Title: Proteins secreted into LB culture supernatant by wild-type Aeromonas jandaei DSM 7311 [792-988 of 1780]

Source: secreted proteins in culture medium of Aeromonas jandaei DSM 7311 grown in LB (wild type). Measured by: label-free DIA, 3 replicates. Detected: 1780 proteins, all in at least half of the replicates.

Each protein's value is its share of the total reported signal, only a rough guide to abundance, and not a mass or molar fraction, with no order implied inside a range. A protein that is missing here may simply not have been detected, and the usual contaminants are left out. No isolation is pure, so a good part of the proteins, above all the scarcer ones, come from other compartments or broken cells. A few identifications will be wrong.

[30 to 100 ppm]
accD (acetyl-CoA_carboxylase,_carboxyltransferase_subunit_beta); acuI (acrylyl-CoA_reductase_(NADPH)); ampC (FOX/MOX_family_class_C_beta-lactamase); aphA (acid_phosphatase_AphA); aroK (shikimate_kinase_AroK); astE (succinylglutamate_desuccinylase); bamB (outer_membrane_protein_assembly_factor_BamB); bamC (NlpB/DapX_family_lipoprotein); bcp (thioredoxin-dependent_thiol_peroxidase); cdd (cytidine_deaminase); cgtA (Obg_family_GTPase_CgtA); coaBC (bifunctional_phosphopantothenoylcysteine_decarboxylase/phosphopantothenate--cysteine_ligase_CoaBC); cysE (serine_O-acetyltransferase); ebgR (transcriptional_regulator_EbgR); flgEL (lateral_flagellar_hook_protein_FlgEL); fmt (methionyl-tRNA_formyltransferase); fsa (fructose-6-phosphate_aldolase); galE (UDP-glucose_4-epimerase_GalE); galK (galactokinase); glgX (glycogen_debranching_protein_GlgX); glmS (glutamine--fructose-6-phosphate_transaminase_(isomerizing)); glmU (bifunctional_UDP-N-acetylglucosamine_diphosphorylase/glucosamine-1-phosphate_N-acetyltransferase_GlmU); glpD (glycerol-3-phosphate_dehydrogenase).
gltB (glutamate_synthase_large_subunit); hemL (glutamate-1-semialdehyde_2,1-aminomutase); hisG (ATP_phosphoribosyltransferase); hldE (bifunctional_D-glycero-beta-D-manno-heptose-7-phosphate_kinase/D-glycero-beta-D-manno-heptose_1-phosphate_adenylyltransferase_HldE); ilvD (dihydroxy-acid_dehydratase); ispB (octaprenyl_diphosphate_synthase); ispG (flavodoxin-dependent_(E)-4-hydroxy-3-methylbut-2-enyl-diphosphate_synthase); ispH (4-hydroxy-3-methylbut-2-enyl_diphosphate_reductase); kdsB (3-deoxy-manno-octulosonate_cytidylyltransferase); leuA (2-isopropylmalate_synthase); lysA (diaminopimelate_decarboxylase); minC (septum_site-determining_protein_MinC); minD (septum_site-determining_protein_MinD); mukE (chromosome_partition_protein_MukE); murB (UDP-N-acetylmuramate_dehydrogenase); murD (UDP-N-acetylmuramoyl-L-alanine--D-glutamate_ligase); nagB (glucosamine-6-phosphate_deaminase); narL (two-component_system_response_regulator_NarL); nrdA (class_1a_ribonucleoside-diphosphate_reductase_subunit_alpha); NZ_CP149571.1_prot_WE862_RS07840_1476_[l (SDR_family_oxidoreductase); NZ_CP149571.1_prot_WE862_RS09805_1858_[l (L,D-transpeptidase_family_protein); NZ_CP149571.1_prot_WE862_RS10605_2017_[l (NAD(P)/FAD-dependent_oxidoreductase); NZ_CP149571.1_prot_WP_005340051.1_1153_[ (rod_shape-determining_protein).
NZ_CP149571.1_prot_WP_005353650.1_3679_[ (Grx4_family_monothiol_glutaredoxin); NZ_CP149571.1_prot_WP_005359135.1_2058_[ (aminodeoxychorismate/anthranilate_synthase_component_II); NZ_CP149571.1_prot_WP_011707859.1_907_[l (branched-chain_amino_acid_transaminase); NZ_CP149571.1_prot_WP_019446630.1_3390_[ (hypothetical_protein); NZ_CP149571.1_prot_WP_033112786.1_4081_[ (FAD_assembly_factor_SdhE); NZ_CP149571.1_prot_WP_033112826.1_2136_[ (ArsC_family_reductase); NZ_CP149571.1_prot_WP_033112855.1_851_[l (RidA_family_protein); NZ_CP149571.1_prot_WP_033112906.1_3277_[ (MaoP_family_protein); NZ_CP149571.1_prot_WP_033112959.1_1390_[ (Rsd/AlgQ_family_anti-sigma_factor); NZ_CP149571.1_prot_WP_033113622.1_1086_[ (cell_division_protein_ZapB); NZ_CP149571.1_prot_WP_033114601.1_4016_[ (OsmC_family_protein); NZ_CP149571.1_prot_WP_033114602.1_4015_[ (MliC_family_protein); NZ_CP149571.1_prot_WP_033114992.1_3495_[ (nitrate_reductase_cytochrome_c-type_subunit); NZ_CP149571.1_prot_WP_033115328.1_3795_[ (hemerythrin_domain-containing_protein); NZ_CP149571.1_prot_WP_033115549.1_293_[l (Lrp/AsnC_family_transcriptional_regulator); NZ_CP149571.1_prot_WP_033116025.1_2385_[ (UPF0149_family_protein); NZ_CP149571.1_prot_WP_033116100.1_1780_[ (DUF3461_family_protein); NZ_CP149571.1_prot_WP_040067818.1_3309_[ (VOC_family_protein); NZ_CP149571.1_prot_WP_041207857.1_2702_[ (metal-independent_carbonic_anhydrase_family_protein); NZ_CP149571.1_prot_WP_041209062.1_1307_[ (hypothetical_protein); NZ_CP149571.1_prot_WP_041209221.1_186_[l (oxidative_damage_protection_protein); NZ_CP149571.1_prot_WP_041210213.1_67_[lo (TetR/AcrR_family_transcriptional_regulator); NZ_CP149571.1_prot_WP_041210222.1_77_[lo (putative_quinol_monooxygenase).
NZ_CP149571.1_prot_WP_041210308.1_2576_[ (DUF4377_domain-containing_protein); NZ_CP149571.1_prot_WP_041210400.1_1486_[ (YfbU_family_protein); NZ_CP149571.1_prot_WP_041210487.1_759_[l (Hsp20_family_protein); NZ_CP149571.1_prot_WP_041210820.1_316_[l (aspartate_kinase); NZ_CP149571.1_prot_WP_042029517.1_635_[l (aspartate_aminotransferase_family_protein); NZ_CP149571.1_prot_WP_042029520.1_640_[l (CreA_family_protein); NZ_CP149571.1_prot_WP_042029569.1_685_[l (PmeII_family_type_II_restriction_endonuclease); NZ_CP149571.1_prot_WP_042029577.1_692_[l (cupin_domain-containing_protein); NZ_CP149571.1_prot_WP_042029651.1_2953_[ (glycoside_hydrolase_family_36_protein); NZ_CP149571.1_prot_WP_042029727.1_4056_[ (aminotransferase_class_V-fold_PLP-dependent_enzyme); NZ_CP149571.1_prot_WP_042029777.1_3855_[ (peptidoglycan_DD-metalloendopeptidase_family_protein); NZ_CP149571.1_prot_WP_042029781.1_3858_[ (glycerophosphodiester_phosphodiesterase); NZ_CP149571.1_prot_WP_042029807.1_3886_[ (YMGG-like_glycine_zipper-containing_protein); NZ_CP149571.1_prot_WP_042029817.1_3897_[ (cysteine_hydrolase_family_protein); NZ_CP149571.1_prot_WP_042029833.1_3915_[ (zinc_ribbon-containing_protein); NZ_CP149571.1_prot_WP_042029933.1_2458_[ (hypothetical_protein); NZ_CP149571.1_prot_WP_042029983.1_2400_[ (MetQ/NlpA_family_ABC_transporter_substrate-binding_protein); NZ_CP149571.1_prot_WP_042030069.1_3785_[ (YciK_family_oxidoreductase); NZ_CP149571.1_prot_WP_042030148.1_493_[l (ABC_transporter_substrate-binding_protein); NZ_CP149571.1_prot_WP_042030162.1_508_[l (AraC_family_transcriptional_regulator); NZ_CP149571.1_prot_WP_042030240.1_1762_[ (isocitrate_dehydrogenase); NZ_CP149571.1_prot_WP_042030349.1_1287_[ (S41_family_peptidase); NZ_CP149571.1_prot_WP_042030365.1_1302_[ (F0F1_ATP_synthase_subunit_delta).
NZ_CP149571.1_prot_WP_042030410.1_1089_[ (gamma_carbonic_anhydrase_family_protein); NZ_CP149571.1_prot_WP_042030425.1_114_[l (D-hexose-6-phosphate_mutarotase); NZ_CP149571.1_prot_WP_042030559.1_2029_[ (NAD-dependent_epimerase/dehydratase_family_protein); NZ_CP149571.1_prot_WP_042030640.1_2635_[ (LysR_substrate-binding_domain-containing_protein); NZ_CP149571.1_prot_WP_042030840.1_4033_[ (acyl_carrier_protein); NZ_CP149571.1_prot_WP_042030851.1_4047_[ (beta-ketoacyl-ACP_synthase); NZ_CP149571.1_prot_WP_042030972.1_2801_[ (phasin_family_protein); NZ_CP149571.1_prot_WP_042030973.1_2800_[ (SDR_family_oxidoreductase); NZ_CP149571.1_prot_WP_042031100.1_757_[l (valine--pyruvate_transaminase); NZ_CP149571.1_prot_WP_042031113.1_741_[l (Cof-type_HAD-IIB_family_hydrolase); NZ_CP149571.1_prot_WP_042031149.1_3252_[ (DUF4123_domain-containing_protein); NZ_CP149571.1_prot_WP_042031179.1_3290_[ (putative_quinol_monooxygenase); NZ_CP149571.1_prot_WP_042031212.1_3323_[ (DUF1176_domain-containing_protein); NZ_CP149571.1_prot_WP_042031312.1_3435_[ (L,D-transpeptidase_family_protein); NZ_CP149571.1_prot_WP_042031397.1_3512_[ (amidohydrolase); NZ_CP149571.1_prot_WP_042031494.1_3622_[ (SycD/LcrH_family_type_III_secretion_system_chaperone); NZ_CP149571.1_prot_WP_042031661.1_1320_[ (YggS_family_pyridoxal_phosphate-dependent_enzyme); NZ_CP149571.1_prot_WP_042031822.1_1462_[ (acetolactate_synthase_3_large_subunit); NZ_CP149571.1_prot_WP_042031907.1_966_[l (LysR_family_transcriptional_regulator); NZ_CP149571.1_prot_WP_042031969.1_872_[l (head_GIN_domain-containing_protein); NZ_CP149571.1_prot_WP_042032058.1_2559_[ (glycogen/starch/alpha-glucan_phosphorylase); NZ_CP149571.1_prot_WP_042032181.1_1643_[ (hypothetical_protein); NZ_CP149571.1_prot_WP_042032245.1_1147_[ (prepilin-type_N-terminal_cleavage/methylation_domain-containing_protein).
NZ_CP149571.1_prot_WP_042032278.1_1110_[ (S9_family_peptidase); NZ_CP149571.1_prot_WP_042032333.1_3070_[ (electron_transfer_flavoprotein_subunit_beta/FixA_family_protein); NZ_CP149571.1_prot_WP_042032360.1_3045_[ (insulinase_family_protein); NZ_CP149571.1_prot_WP_042032368.1_3026_[ (ABC-F_family_ATPase); NZ_CP149571.1_prot_WP_042032416.1_2174_[ (beta-N-acetylhexosaminidase); NZ_CP149571.1_prot_WP_042032461.1_2081_[ (DUF1349_domain-containing_protein); NZ_CP149571.1_prot_WP_042032586.1_160_[l (SDR_family_oxidoreductase); NZ_CP149571.1_prot_WP_042032761.1_841_[l (hypothetical_protein); NZ_CP149571.1_prot_WP_042032946.1_1908_[ (energy_transducer_TonB); NZ_CP149571.1_prot_WP_042032979.1_1934_[ (phenylacetate--CoA_ligase_family_protein); NZ_CP149571.1_prot_WP_042033018.1_1965_[ (Gfo/Idh/MocA_family_protein); NZ_CP149571.1_prot_WP_042033160.1_3212_[ (TolC_family_outer_membrane_protein); NZ_CP149571.1_prot_WP_042033239.1_339_[l (ornithine_carbamoyltransferase); NZ_CP149571.1_prot_WP_042033397.1_2297_[ (DUF6279_family_lipoprotein); NZ_CP149571.1_prot_WP_052448098.1_511_[l (DUF1496_domain-containing_protein); NZ_CP149571.1_prot_WP_082035443.1_2890_[ (hypothetical_protein); NZ_CP149571.1_prot_WP_082035478.1_1581_[ (Ogr/Delta-like_zinc_finger_protein); NZ_CP149571.1_prot_WP_082035480.1_1566_[ (phage_portal_protein); NZ_CP149571.1_prot_WP_156128785.1_3013_[ (hydroxymethylglutaryl-CoA_lyase); NZ_CP149571.1_prot_WP_165791294.1_3371_[ (hypothetical_protein); NZ_CP149571.1_prot_WP_181364325.1_1559_[ (TraR/DksA_C4-type_zinc_finger_protein); NZ_CP149571.1_prot_WP_198493500.1_2943_[ (hypothetical_protein); NZ_CP149571.1_prot_WP_198493503.1_2690_[ (ATP-dependent_Clp_protease_proteolytic_subunit).
NZ_CP149571.1_prot_WP_198493526.1_1548_[ (baseplate_J/gp47_family_protein); NZ_CP149571.1_prot_WP_339058620.1_2323_[ (hypothetical_protein); NZ_CP149571.1_prot_WP_339058656.1_3479_[ (formate--tetrahydrofolate_ligase); NZ_CP149571.1_prot_WP_339058674.1_4040_[ (outer_membrane_lipoprotein_carrier_protein_LolA); NZ_CP149571.1_prot_WP_339058691.1_287_[l (RimK_family_ATP-grasp_domain-containing_protein); NZ_CP149571.1_prot_WP_339058736.1_1819_[ (endonuclease); NZ_CP149571.1_prot_WP_339058748.1_2181_[ (alpha/beta_fold_hydrolase); ompR (osmolarity_response_regulator_transcription_factor_OmpR); panC (pantoate--beta-alanine_ligase); pcp (pyroglutamyl-peptidase_I); pdxH (pyridoxamine_5'-phosphate_oxidase); pflA (pyruvate_formate_lyase_1-activating_protein); pncC (nicotinamide-nucleotide_amidase); ppnP (pyrimidine/purine_nucleoside_phosphorylase); proC (pyrroline-5-carboxylate_reductase); proQ (RNA_chaperone_ProQ); pspA (phage_shock_protein_PspA); ptsN (PTS_IIA-like_nitrogen_regulatory_protein_PtsN); pyrF (orotidine-5'-phosphate_decarboxylase); queA (tRNA_preQ1(34)_S-adenosylmethionine_ribosyltransferase-isomerase_QueA); queF (NADPH-dependent_7-cyano-7-deazaguanine_reductase_QueF); rdgB (RdgB/HAM1_family_non-canonical_purine_NTP_pyrophosphatase); recJ (single-stranded-DNA-specific_exonuclease_RecJ).
rfbD (dTDP-4-dehydrorhamnose_reductase); rfbF (glucose-1-phosphate_cytidylyltransferase); ribA (GTP_cyclohydrolase_II); rimP (ribosome_maturation_factor_RimP); rlmB (23S_rRNA_(guanosine(2251)-2'-O)-methyltransferase_RlmB); rlmM (23S_rRNA_(cytidine(2498)-2'-O)-methyltransferase_RlmM); rlmN (dual-specificity_RNA_methyltransferase_RlmN); rluD (23S_rRNA_pseudouridine(1911/1915/1917)_synthase_RluD); rne (ribonuclease_E); rpmH (50S_ribosomal_protein_L34); rpoD (RNA_polymerase_sigma_factor_RpoD); rpoE (RNA_polymerase_sigma_factor_RpoE); rsmG (16S_rRNA_(guanine(527)-N(7))-methyltransferase_RsmG); selD (selenide,_water_dikinase_SelD); sixA (phosphohistidine_phosphatase_SixA); slmA (nucleoid_occlusion_factor_SlmA); tagH (type_VI_secretion_system-associated_FHA_domain_protein_TagH); tesB (acyl-CoA_thioesterase_II); thrA (bifunctional_aspartate_kinase/homoserine_dehydrogenase_I); thrC (threonine_synthase); torD (molecular_chaperone_TorD); torT (TMAO_reductase_system_periplasmic_protein_TorT); trmJ (tRNA_(cytosine(32)/uridine(32)-2'-O)-methyltransferase_TrmJ).
trpA (tryptophan_synthase_subunit_alpha); truB (tRNA_pseudouridine(55)_synthase_TruB); tsaC (L-threonylcarbamoyladenylate_synthase_type_1_TsaC); tssH (type_VI_secretion_system_ATPase_TssH); tyrA (bifunctional_chorismate_mutase/prephenate_dehydrogenase); uvrA (excinuclease_ABC_subunit_UvrA); ybeD (DUF493_family_protein_YbeD); ycfP (alpha/beta_hydrolase_YcfP); yciA (acyl-CoA_thioester_hydrolase_YciA); yfcE (phosphodiesterase); ygfZ (tRNA-modifying_protein_YgfZ); yhbY (ribosome_assembly_RNA-binding_protein_YhbY); yihA (ribosome_biogenesis_GTP-binding_protein_YihA/YsxC).